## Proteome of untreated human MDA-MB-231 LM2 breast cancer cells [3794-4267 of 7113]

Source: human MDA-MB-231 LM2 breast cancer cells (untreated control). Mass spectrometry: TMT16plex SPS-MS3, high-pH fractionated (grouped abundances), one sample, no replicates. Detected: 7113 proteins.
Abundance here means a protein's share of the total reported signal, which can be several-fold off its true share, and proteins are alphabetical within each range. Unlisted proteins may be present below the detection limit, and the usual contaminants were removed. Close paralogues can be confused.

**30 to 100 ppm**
- A0A096LPI6 Uncharacterized protein
- A0A2R8Y600 COMM domain-containing protein
- A0A384N679 Epididymis secretory sperm binding protein
- A0A384NL74 Epididymis secretory sperm binding protein
- AAMDC Mth938 domain-containing protein
- AAR2 Protein AAR2 homolog
- ABL1 Tyrosine-protein kinase ABL1
- ABT1 Activator of basal transcription 1, isoform CRA_a
- ACOX3 Peroxisomal acyl-coenzyme A oxidase 3
- ACTG1 Actin, cytoplasmic 2
- ACTR5 Actin-related protein 5
- ACTR8 Actin-related protein 8
- ADARB1 RNA editing deaminase 1
- ADO 2-aminoethanethiol dioxygenase
- ADRBK1 G protein-coupled receptor kinase
- AKR1C1 Aldo-keto reductase family 1 member C1
- AMOTL2 Angiomotin-like protein 2
- ANKH Mineralization regulator ANKH
- AP3S1 AP-3 complex subunit sigma-1
- ARL2BP ADP-ribosylation factor-like protein 2-binding protein
- ARL6IP5 PRA1 family protein
- ARMC1 Armadillo repeat-containing protein 1
- ARMC9 LisH domain-containing protein ARMC9
- ARPIN Arpin
- ASAH1 Acid ceramidase
- ASAP2 Arf-GAP with SH3 domain, ANK repeat and PH domain-containing protein 2
- ASCC2 Activating signal cointegrator 1 complex subunit 2
- ASMTL cDNA FLJ10228 fis, clone HEMBB1000119, highly similar to N-acetylserotonin O-methyltransferase-like protein
- ATF7 Cyclic AMP-dependent transcription factor ATF-7
- ATG101 Autophagy-related protein 101
- ATG4B Cysteine protease
- ATG5 Autophagy protein 5
- ATOX1 Copper transport protein ATOX1
- ATP11C Phospholipid-transporting ATPase
- ATP1B1 Sodium/potassium-transporting ATPase subunit beta-1
- ATP5J2-PTCD1 ATP5MF-PTCD1 readthrough
- ATP6V1F V-type proton ATPase subunit F
- ATRN Attractin
- AVL9 KIAA0241, isoform CRA_b
- B7Z6C9 Transmembrane 9 superfamily member
- BAIAP2L1 BAR/IMD domain-containing adapter protein 2-like 1
- BAP1 Ubiquitin carboxyl-terminal hydrolase
- BCAP29 B-cell receptor-associated protein 29
- BCL10 B-cell lymphoma/leukemia 10
- BCL2L13 Bcl-2-like protein 13
- BID BH3 interacting domain death agonist, isoform CRA_d
- BIRC2 Baculoviral IAP repeat-containing protein 2
- BLVRB Flavin reductase (NADPH)
- BNIP2 BCL2/adenovirus E1B 19 kDa protein-interacting protein 2
- BNIP3 cDNA FLJ60537, highly similar to BCL2/adenovirus E1B 19 kDa protein-interacting protein 3
- BNIP3L cDNA FLJ51086, highly similar to BCL2/adenovirus E1B 19 kDa protein-interacting protein 3
- BOLA2 BolA-like protein 2
- C11orf98 Uncharacterized protein C11orf98
- C12orf43 Chromosome 12 open reading frame 43
- C19orf70 MICOS complex subunit MIC13
- C2orf47 Uncharacterized protein
- C7orf25 Chromosome 7 open reading frame 25, isoform CRA_b
- CAAP1 Caspase activity and apoptosis inhibitor 1
- CACNA2D1 Voltage-dependent calcium channel subunit alpha-2/delta-1
- CALCOCO1 cDNA FLJ59620, highly similar to Homo sapiens calcium binding and coiled-coil domain 1 (CALCOCO1), mRNA
- CAMK1D Calcium/calmodulin-dependent protein kinase type 1D
- CAMK4 cDNA, FLJ93281, highly similar to Homo sapiens calcium/calmodulin-dependent protein kinase IV (CAMK4), mRNA
- CCDC12 Coiled-coil domain-containing protein 12
- CCDC82 Coiled-coil domain-containing protein 82
- CCDC9 Coiled-coil domain-containing protein 9
- CCNK Cyclin-K
- CCPG1 Cell cycle progression 1, isoform CRA_a
- CD47 Leukocyte surface antigen CD47
- CD81 Tetraspanin
- CD82 Tetraspanin
- CDC25C cDNA FLJ56262, highly similar to M-phase inducer phosphatase 3
- CDCA7L cDNA FLJ76447, highly similar to Homo sapiens cell division cycle associated 7-like (CDCA7L), mRNA
- CDK6 Cyclin-dependent kinase 6
- CDK9 Cyclin-dependent kinase 9
- CDKL5 Cyclin-dependent kinase-like 5
- CDYL Chromodomain Y-like protein
- CENPB Major centromere autoantigen B
- CENPV Centromere protein V
- CEP152 Centrosomal protein of 152 kDa
- CEP76 Centrosomal protein of 76 kDa
- CFDP1 Craniofacial development protein 1
- CHCHD6 MICOS complex subunit
- CHLSN Protein cholesin
- CIC Protein capicua homolog
- CIRBP Cold inducible RNA binding protein, isoform CRA_c
- CISD2 CDGSH iron-sulfur domain-containing protein 2
- CLCN3 H(+)/Cl(-) exchange transporter 3
- CLCN7 Chloride channel protein
- CLIC6 Chloride intracellular channel protein 6
- CLN5 Bis(monoacylglycero)phosphate synthase CLN5
- CLPP ATP-dependent Clp protease proteolytic subunit, mitochondrial
- CLTA Clathrin light chain A
- CMC1 COX assembly mitochondrial protein homolog
- COG6 Component of oligomeric golgi complex 6, isoform CRA_b
- COL13A1 Collagen alpha-1(XIII) chain
- COL1A1 Collagen alpha-1(I) chain
- COMMD10 COMM domain containing 10, isoform CRA_b
- COMMD9 COMM domain-containing protein 9
- COPS8 COP9 constitutive photomorphogenic homolog subunit 8 (Arabidopsis), isoform CRA_a
- COPZ1 Coatomer protein complex, subunit zeta 1, isoform CRA_a
- COX7C Cytochrome c oxidase subunit 7C, mitochondrial
- CPEB4 Cytoplasmic polyadenylation element binding protein 4, isoform CRA_b
- CPVL Probable serine carboxypeptidase CPVL
- CRAT Carnitine O-acetyltransferase
- CRBN Cereblon, isoform CRA_c
- CREBBP CREB-binding protein
- CRLF3 Cytokine receptor-like factor 3
- CROT Peroxisomal carnitine O-octanoyltransferase
- CRYBG3 Very large A-kinase anchor protein
- CSNK1G3 Casein kinase I isoform gamma-3
- CSTF2 Cleavage stimulation factor subunit 2
- CTIF KIAA0427, isoform CRA_a
- CTSL Procathepsin L
- CXorf38
- CXXC1 CXXC-type zinc finger protein 1
- DAB2IP Disabled homolog 2-interacting protein
- DAP cDNA, FLJ92044, highly similar to Homo sapiens death-associated protein (DAP), mRNA
- DCP2 m7GpppN-mRNA hydrolase
- DCTN5 Dynactin subunit 5
- DCTPP1 dCTP pyrophosphatase 1
- DCXR Dicarbonyl/L-xylulose reductase, isoform CRA_b
- DDRGK1 DDRGK domain-containing protein 1
- DDX49 Probable ATP-dependent RNA helicase DDX49
- DEF6 Differentially expressed in FDCP 6 homolog
- DENND4A C-myc promoter-binding protein
- DERL1 Derlin
- DGLUCY D-glutamate cyclase, mitochondrial
- DHCR24 cDNA FLJ55321, highly similar to 24-dehydrocholesterol reductase
- DHX33 ATP-dependent RNA helicase DHX33
- DIP2A Disco-interacting protein 2 homolog A
- DNAJA3 DnaJ homolog subfamily A member 3, mitochondrial
- DNAJB14 DnaJ homolog subfamily B member 14
- DNAJC1 DnaJ homolog subfamily C member 1
- DNAJC17 DnaJ homolog subfamily C member 17
- DNASE2 Deoxyribonuclease II
- DOCK11 Dedicator of cytokinesis protein 11
- DPF2 D4, zinc and double PHD fingers family 2, isoform CRA_a
- DTL Denticleless protein homolog
- DYNLL2 Dynein light chain 2, cytoplasmic
- EAPP E2F-associated phosphoprotein
- EDIL3 EGF-like repeat and discoidin I-like domain-containing protein 3
- EDRF1 Erythroid differentiation-related factor 1
- EFR3A Protein EFR3 homolog A
- EMC3 ER membrane protein complex subunit 3
- ENDOD1 Endonuclease domain-containing 1 protein
- ENPP1 Ectonucleotide pyrophosphatase/phosphodiesterase family member 1
- EOGT EGF domain-specific O-linked N-acetylglucosamine transferase
- EPHX4 Epoxide hydrolase 4
- ERGIC1 Endoplasmic reticulum-Golgi intermediate compartment protein 1
- ERGIC3 Endoplasmic reticulum-Golgi intermediate compartment protein 3
- ERI1 3'-5' exoribonuclease 1
- ERMP1 Endoplasmic reticulum metallopeptidase 1
- EVI2A Protein EVI2A
- EXOSC1 Exosome complex component CSL4
- F2RL1 Proteinase-activated receptor 2
- FAIM Fas apoptotic inhibitory molecule 1
- FAM107B Protein FAM107B
- FANCD2 Fanconi anemia group D2 protein
- FBP1 Fructose-1,6-bisphosphatase 1
- FERMT1
- FKBP7 Peptidyl-prolyl cis-trans isomerase FKBP7
- FNBP4 Formin binding protein 4, isoform CRA_d
- FOSL2 Fos-related antigen 2
- FRMD4A FERM domain-containing protein 4A
- FTL Ferritin light chain
- FZD2 FZD2 protein
- GALNT6 Polypeptide N-acetylgalactosaminyltransferase
- GAMT Guanidinoacetate N-methyltransferase
- GAS6 Growth arrest-specific protein 6
- GATAD2A GATA zinc finger domain containing 2A, isoform CRA_b
- GCDH Glutaryl-CoA dehydrogenase, mitochondrial
- GDAP2 Ganglioside-induced differentiation-associated protein 2
- GHDC Homolog of mouse LGP1, isoform CRA_a
- GINM1
- GINS1 DNA replication complex GINS protein PSF1
- GLT8D1 Glycosyltransferase 8 domain containing 1, isoform CRA_a
- GLTPD1 Ceramide-1-phosphate transfer protein
- GMEB1 Glucocorticoid modulatory element-binding protein 1
- GMNN Geminin
- GMPPA Mannose-1-phosphate guanylyltransferase regulatory subunit alpha
- GMPR GMP reductase 1
- GNAI3 Guanine nucleotide-binding protein G(i) subunit alpha-3
- GNB1L Guanine nucleotide-binding protein subunit beta-like protein 1
- GNB5 Guanine nucleotide binding protein (G protein), beta 5, isoform CRA_c
- GORAB RAB6-interacting golgin
- GOSR1 Golgi SNAP receptor complex member 1
- GPALPP1 GPALPP motifs-containing protein 1
- GPAT4 Glycerol-3-phosphate acyltransferase 4
- GPATCH11 G patch domain-containing protein 11
- GPD1L Glycerol-3-phosphate dehydrogenase 1-like protein
- GPSM2 cDNA, FLJ94995, highly similar to Homo sapiens LGN protein (LGN), mRNA
- GRB10 Growth factor receptor-bound protein 10
- GSK3B Glycogen synthase kinase-3 beta
- GTF2B Transcription initiation factor IIB
- H1-10 Histone H1.10
- H2AFY2 Histone H2A
- HAUS8 HAUS augmin-like complex subunit 8
- HAX1 HCLS1-associated protein X-1
- HCLS1 Hematopoietic lineage cell-specific protein
- HDAC6 Histone deacetylase
- HDDC2 5'-deoxynucleotidase HDDC2
- HEBP2 HEBP2 protein
- HEXA HEXA protein
- HGH1 Protein HGH1 homolog
- HINT2 Protein kinase C inhibitor-2
- HIST1H1E Histone cluster 1, H1e
- HPS6 BLOC-2 complex member HPS6
- HSF1 Heat shock factor protein 1
- HTRA2 Serine protease HTRA2, mitochondrial
- HYI Putative hydroxypyruvate isomerase
- IFT20 Intraflagellar transport 20 homolog (Chlamydomonas), isoform CRA_c
- IGF1R Tyrosine-protein kinase receptor
- JPT1 Jupiter microtubule associated homolog 1
- KCTD14 BTB/POZ domain-containing protein KCTD14
- KHDC4 KH homology domain-containing protein 4
- KIAA0319L Dyslexia-associated protein KIAA0319-like protein
- KIAA1217 Sickle tail protein homolog
- KIF18A Kinesin-like protein KIF18A
- KLHL4 Kelch-like 4 (Drosophila)
- KNOP1 Lysine-rich nucleolar protein 1
- LCOR Ligand-dependent corepressor
- LDLRAP1 Low density lipoprotein receptor adapter protein 1
- LGMN LGMN protein
- LIN54 cDNA FLJ50070, weakly similar to Tesmin
- LMBRD2 G-protein coupled receptor-associated protein LMBRD2
- LOC100510742 Occludin
- LPGAT1 Acyl-CoA:lysophosphatidylglycerol acyltransferase 1
- LRRC8C Volume-regulated anion channel subunit LRRC8C
- LSM6 U6 snRNA-associated Sm-like protein LSm6
- LSM7 U6 snRNA-associated Sm-like protein LSm7
- LYPLAL1 Lysophospholipase-like protein 1
- M6PR Cation-dependent mannose-6-phosphate receptor
- MAGEB2 cDNA, FLJ93871, highly similar to Homo sapiens melanoma antigen, family B, 2 (MAGEB2), mRNA
- MAGED1 Melanoma antigen family D, 1, isoform CRA_a
- MAP2K7 cDNA FLJ53438, highly similar to Dual specificity mitogen-activated protein kinase kinase 7
- MB21D2 Nucleotidyltransferase MB21D2
- MBD1 Methyl-CpG-binding domain protein 1
- MBOAT7 Membrane-bound acylglycerophosphatidylinositol O-acyltransferase MBOAT7
- MDP1 Magnesium-dependent phosphatase 1
- MED20 Mediator of RNA polymerase II transcription subunit 20
- MED4 Mediator of RNA polymerase II transcription subunit 4
- MED6 Mediator of RNA polymerase II transcription subunit 6
- MEF2D Myocyte-specific enhancer factor 2D
- MESD LRP chaperone MESD
- MFF Mitochondrial fission factor
- MICALL1 MICAL-like protein 1
- MKLN1 cDNA FLJ58802, highly similar to Muskelin
- MLST8 Target of rapamycin complex subunit LST8
- MOB3A MOB kinase activator 3A
- MOSPD2 Motile sperm domain-containing protein 2
- MPG DNA-3-methyladenine glycosylase
- MPHOSPH8 M-phase phosphoprotein 8
- MPZL1 Myelin protein zero-like 1, isoform CRA_b
- MRPL10 Mitochondrial ribosomal protein L10, isoform CRA_d
- MRPL15 39S ribosomal protein L15, mitochondrial
- MRPL22 Large ribosomal subunit protein uL22m
- MRPL28 Large ribosomal subunit protein bL28m
- MRPL3 cDNA FLJ51883, highly similar to Mitochondrial 39S ribosomal protein L3
- MRPL35 Large ribosomal subunit protein bL35m
- MRPL39 Large ribosomal subunit protein mL39
- MRPL45 39S ribosomal protein L45, mitochondrial
- MRPL46 Large ribosomal subunit protein mL46
- MRPS2 Mitochondrial ribosomal protein S2, isoform CRA_a
- MTX1 Metaxin-1
- MTX3 Metaxin-3
- MUC5B Mucin-5B
- NAA40 N-acetyltransferase 11, isoform CRA_a
- NCOA6 Nuclear receptor coactivator 6
- NDUFA2 NADH dehydrogenase [ubiquinone] 1 alpha subcomplex subunit 2
- NDUFA9 cDNA FLJ75930, highly similar to Homo sapiens NADH dehydrogenase (ubiquinone) 1 alpha subcomplex, 9, 39kDa (NDUFA9), mRNA
- NDUFAF2 NADH dehydrogenase [ubiquinone] 1 alpha subcomplex assembly factor 2
- NECAP1 Adaptin ear-binding coat-associated protein 1
- NEDD8 Ubiquitin-like protein NEDD8
- NENF Neudesin
- NEPRO Nucleolus and neural progenitor protein
- NFATC2 Nuclear factor of activated T-cells, cytoplasmic 2
- NFATC2IP NFATC2-interacting protein
- NMT2 Glycylpeptide N-tetradecanoyltransferase
- NOB1 RNA-binding protein NOB1
- NOL9 Polynucleotide 5'-hydroxyl-kinase NOL9
- NRF1 Nuclear respiratory factor 1
- NSUN5 28S rRNA (cytosine-C(5))-methyltransferase
- NUDT1 Oxidized purine nucleoside triphosphate hydrolase
- NUDT16 cDNA FLJ57941, highly similar to Nucleoside diphosphate-linked moiety X motif16
- NUDT3 Diphosphoinositol polyphosphate phosphohydrolase 1
- NUP43 cDNA FLJ38675 fis, clone IMR322000243, highly similar to Nucleoporin Nup43
- OCIAD1 OCIA domain-containing protein 1
- ORAOV1 Oral cancer overexpressed 1
- ORC5 Origin recognition complex, subunit 5-like (Yeast)
- PAAF1 Proteasomal ATPase-associated factor 1
- PAG1 Phosphoprotein associated with glycosphingolipid-enriched microdomains 1
- PAPOLG Poly(A) polymerase gamma
- PAXIP1 PAX-interacting protein 1
- PCF11 Pre-mRNA cleavage complex 2 protein Pcf11
- PDCD5 Programmed cell death protein 5
- PEG10 Retrotransposon-derived protein PEG10
- PEX14 Peroxisomal membrane protein PEX14
- PHACTR4 Phosphatase and actin regulator 4
- PIGK GPI-anchor transamidase
- PIR Pirin (Iron-binding nuclear protein), isoform CRA_a
- PLA2G4A Phospholipase A2
- PLD1 Phospholipase D1
- PLEKHA6 Pleckstrin homology domain-containing family A member 6
- PLEKHM1 Pleckstrin homology domain-containing family M member 1
- PMPCB cDNA FLJ10132 fis, clone HEMBA1003046, highly similar to Mitochondrial-processing peptidase subunit beta, mitochondrial
- PNPLA2 Patatin-like phospholipase domain containing 2
- POLA2 DNA polymerase alpha subunit B
- POLD2 DNA polymerase delta subunit 2
- POLE2 DNA polymerase epsilon subunit 2
- PPAN-P2RY11 HCG2039996
- PPM1B cDNA FLJ31447 fis, clone NT2NE2000913, highly similar to Protein phosphatase 2C isoform beta
- PPP1CB Serine/threonine-protein phosphatase PP1-beta catalytic subunit
- PPP1R21 Protein phosphatase 1 regulatory subunit 21
- PPP1R8 Nuclear inhibitor of protein phosphatase 1
- PPP2R5E PPP2R5E protein
- PPP4R3B Serine/threonine-protein phosphatase 4 regulatory subunit 3B
- PRKAG2 5'-AMP-activated protein kinase subunit gamma-2
- PRKD2 Serine/threonine-protein kinase D2
- PRMT7 Protein arginine N-methyltransferase 7
- PRPF39 Pre-mRNA-processing factor 39
- PRPS2 Ribose-phosphate pyrophosphokinase 2
- PRXL2B Peroxiredoxin-like 2B
- PTAR1 Protein prenyltransferase alpha subunit repeat-containing protein 1
- PTBP2 cDNA FLJ55583, highly similar to Polypyrimidine tract-binding protein 2
- PTP4A2 Protein tyrosine phosphatase type IVA 2
- PTPRA Receptor-type tyrosine-protein phosphatase alpha
- PUM2 Pumilio homolog 2
- PUS7L Pseudouridylate synthase PUS7L
- PVR cDNA FLJ36858 fis, clone ASTRO2015185, highly similar to POLIOVIRUS RECEPTOR
- PWWP2A PWWP domain-containing protein 2A
- PYCARD Apoptosis-associated speck-like protein containing a CARD
- PYCR1 Pyrroline-5-carboxylate reductase 1, mitochondrial
- PYCR3 Pyrroline-5-carboxylate reductase 3
- PYM1 Partner of Y14 and mago
- QDPR Testis secretory sperm-binding protein Li 236P
- R3HCC1 R3H and coiled-coil domain-containing protein 1
- RAB4A RAB4A, member RAS oncogene family, isoform CRA_b
- RAB8B Ras-related protein Rab-8B
- RAC1 Ras-related C3 botulinum toxin substrate 1 (Rho family, small GTP binding protein Rac1)
- RAD18 RAD18 homolog (S. cerevisiae), isoform CRA_a
- RALGPS2 Ras-specific guanine nucleotide-releasing factor RalGPS2
- RAP2B Uncharacterized protein DKFZp547A0616
- RAPGEF2 Rap guanine nucleotide exchange factor 2
- RASSF3 Ras association domain-containing protein 3
- RBMX2 RNA-binding motif protein, X-linked 2
- RBSN Rabenosyn-5
- RCOR3 REST corepressor 3
- RER1 Protein RER1
- RING1
- RINT1 cDNA FLJ30946 fis, clone FEBRA2007622, highly similar to RAD50-interacting protein 1
- RIOK3 Serine/threonine-protein kinase RIO3
- RNF169 E3 ubiquitin-protein ligase RNF169
- RNPS1 RNA-binding protein with serine-rich domain 1
- RPAIN RPA-interacting protein
- RPL26 Large ribosomal subunit protein uL24
- RPL27A Ribosomal protein L27a
- RPL35 Large ribosomal subunit protein uL29
- RPL7L1 Ribosomal protein uL30-like
- RPL8 Large ribosomal subunit protein uL2
- RPP14 Ribonuclease P protein subunit p14
- RPS15A Small ribosomal subunit protein uS8
- RSL24D1 Probable ribosome biogenesis protein RLP24
- RSRC1 Serine/Arginine-related protein 53
- RYBP RING1 and YY1-binding protein
- SASH1 SAM and SH3 domain-containing protein 1
- SCFD2 Sec1 family domain-containing protein 2
- SCHIP1 cDNA, FLJ95509, highly similar to Homo sapiens schwannomin interacting protein 1 (SCHIP1), mRNA
- SCPEP1 Retinoid-inducible serine carboxypeptidase
- SELENOH Selenoprotein H
- SELENOO Protein adenylyltransferase SelO, mitochondrial
- SEPHS1 Selenide, water dikinase 1
- SEPTIN8 Septin-8
- SERPINB5 Serpin peptidase inhibitor, clade B (Ovalbumin), member 5, isoform CRA_b
- SERPINE1 Serpin peptidase inhibitor, clade E (Nexin, plasminogen activator inhibitor type 1), member 1, isoform CRA_b
- SGF29 SAGA-associated factor 29
- SH2D4A SH2 domain-containing protein 4A
- SH3PXD2A SH3 and PX domain-containing protein 2A
- SLC26A2 Sulfate transporter
- SLC30A5 Proton-coupled zinc antiporter SLC30A5
- SLC33A1 Acetyl-coenzyme A transporter 1
- SLX9 Ribosome biogenesis protein SLX9 homolog
- SNRPD1 Small nuclear ribonucleoprotein Sm D1
- SNX19
- SNX3 Sorting nexin-3
- SORBS3 cDNA FLJ60912, highly similar to Vinexin
- SOWAHC Ankyrin repeat domain-containing protein SOWAHC
- SP3 Transcription factor Sp3
- SPAG7 Sperm-associated antigen 7
- SPANXB1 Sperm protein associated with the nucleus on the X chromosome B1
- SPATA20 Spermatogenesis-associated protein 20
- SPTLC3 Serine palmitoyltransferase 3
- SRSF7 Serine/arginine-rich splicing factor 7
- SRXN1 Sulfiredoxin-1
- SSNA1 Sjogren's syndrome nuclear autoantigen 1, isoform CRA_a
- SSR1 Translocon-associated protein subunit alpha
- STAP2 Signal-transducing adaptor protein 2
- STEEP1 STING ER exit protein
- STK11IP Serine/threonine-protein kinase 11-interacting protein
- STK17A Serine/threonine kinase 17a (Apoptosis-inducing), isoform CRA_a
- STRADA STE20-related kinase adapter protein alpha
- STX2 Syntaxin-2
- STX4 Syntaxin-4
- STX8 Syntaxin-8
- STXBP4 Syntaxin-binding protein 4
- SUMF2 Sulfatase modifying factor 2 isoform 2
- SUMO1 Small ubiquitin-related modifier
- SURF4 Surfeit locus protein 4
- SYNPO SYNPO protein
- TAF5 Transcription initiation factor TFIID subunit 5
- TAF8 Transcription initiation factor TFIID subunit 8
- TANK TANK protein
- TBC1D10A TBC1 domain family, member 10A
- TBC1D17 TBC1 domain family member 17
- TBCC Tubulin-specific chaperone C
- TBP cDNA FLJ51920, highly similar to TATA-box-binding protein
- TCF20 Transcription factor 20 (AR1), isoform CRA_b
- TDP2 Tyrosyl-DNA phosphodiesterase 2
- TGFB2 Transforming growth factor beta
- TIAM1 T-cell lymphoma invasion and metastasis 1
- TLE5 TLE family member 5
- TMCC3 Transmembrane and coiled-coil domain protein 3
- TMCO3 Testis tissue sperm-binding protein Li 36a
- TMED8 Protein TMED8
- TMEM192 Transmembrane protein 192
- TMEM205 Transmembrane protein 205
- TMEM245 Transmembrane protein 245
- TMEM87A
- TNFRSF10B Tumor necrosis factor receptor superfamily, member 10b, isoform CRA_b
- TNIP1 TNFAIP3-interacting protein 1
- TOM1 Target of Myb1 membrane trafficking protein
- TOM1L1 TOM1-like protein 1
- TOM1L2 TOM1-like protein 2
- TOMM20 Mitochondrial import receptor subunit TOM20 homolog
- TOPBP1 DNA topoisomerase 2-binding protein 1
- TOR1B Torsin-1B
- TOR3A Epididymis secretory sperm binding protein
- TOX2
- TRAM1 Translocating chain-associated membrane protein
- TRIM5 Tripartite motif-containing protein 5
- TRMT112 Uncharacterized protein
- TRMT13 tRNA:m(4)X modification enzyme TRM13 homolog
- TST Sulfurtransferase
- TTC17 cDNA FLJ10890 fis, clone NT2RP4002071
- TTYH3 Protein tweety homolog 3
- TUBB4A Tubulin beta-4A chain
- TYK2 Tyrosine-protein kinase
- UBA7 Ubiquitin-like modifier-activating enzyme 7
- UBE2A Ubiquitin-conjugating enzyme E2 A
- UBE2B Ubiquitin-conjugating enzyme E2 B
- UBE2C UBE2C protein
- UFC1 Ubiquitin-fold modifier-conjugating enzyme 1
- UNC13B Protein unc-13 homolog B
- UNC93B1 Protein unc-93 homolog B1
- UPP1 Uridine phosphorylase 1
- USE1 Vesicle transport protein USE1
- USP1 cDNA, FLJ92762, highly similar to Homo sapiens ubiquitin specific protease 1 (USP1), mRNA
- VANGL1 Vang-like protein 1
- VEZF1 Vascular endothelial zinc finger 1
- VPS13B Intermembrane lipid transfer protein VPS13B
- WBP2 WW domain binding protein 2, isoform CRA_a
- WDR55 WD repeat-containing protein 55
- WWTR1 WW domain-containing transcription regulator protein 1
- YKT6 SNARE protein Ykt6
- ZDHHC13 Palmitoyltransferase ZDHHC13
- ZDHHC20 Palmitoyltransferase ZDHHC20
- ZFC3H1 Zinc finger C3H1 domain-containing protein
- ZMYM3 Zinc finger MYM-type protein 3
- ZMYM4 Zinc finger MYM-type protein 4
- ZNF277 Uncharacterized protein DKFZp566A0447
- ZNF326 DBIRD complex subunit ZNF326
- ZNG1B Zinc-regulated GTPase metalloprotein activator 1B
- ZNRD2 Protein ZNRD2
- ZSWIM8 Zinc finger SWIM domain-containing protein 8
- ZZZ3 ZZ-type zinc finger-containing protein 3